Mouse NIH-3T3 fibroblast phosphatidylinositol species after 48 h staurosporine

Mouse NIH-3T3 fibroblasts were treated for 48 hours with a low dose of staurosporine, a broad-spectrum protein kinase inhibitor widely used to induce apoptosis, or with DMSO vehicle. Phosphatidylinositol species were then quantified by targeted LC-MS/MS. The study asks whether monounsaturated PI species made with the help of SCD1 fall as cells commit to death.

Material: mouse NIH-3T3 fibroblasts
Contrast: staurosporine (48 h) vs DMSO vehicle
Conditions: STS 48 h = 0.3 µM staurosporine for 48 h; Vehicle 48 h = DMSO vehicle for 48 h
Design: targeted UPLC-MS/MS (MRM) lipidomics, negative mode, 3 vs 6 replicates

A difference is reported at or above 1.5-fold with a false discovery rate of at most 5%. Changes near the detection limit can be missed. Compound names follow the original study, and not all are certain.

Of 12 compounds compared, 1 was higher and 3 lower in “STS 48 h” than in “Vehicle 48 h”.

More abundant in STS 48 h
molecule	fold	same_direction_in
PI 18:0_20:4	1.6x	3/3

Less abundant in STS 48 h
name	fold	same_direction_in
PI 18:1_18:1	4x	3/3
PI 16:1_18:1	3.2x	3/3
PI 16:0_18:1	2.8x	3/3

The three species with monounsaturated chains fall: PI 18:1_18:1, PI 16:1_18:1 and PI 16:0_18:1. PI 18:0_20:4, the stearate–arachidonate species typical of mammalian PI, rises modestly.